Methyltransferase type 11 domain-containing protein (PA2679) in Pseudomonas aeruginosa

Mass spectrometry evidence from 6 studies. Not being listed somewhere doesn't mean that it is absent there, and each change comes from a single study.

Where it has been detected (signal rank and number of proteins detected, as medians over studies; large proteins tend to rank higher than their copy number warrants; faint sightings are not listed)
cultured cells	no. 1900 of 3800 (5 studies, 1200 to 2000)
cultured cells (Pseudomonas aeruginosa with Pseudomonas phage WCHPA-P1)	no. 2200 of 3400 (1 study)

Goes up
10 µM D3 vs DMSO [Pseudomonas aeruginosa PAO1 cells]: 1.5-fold (n=4)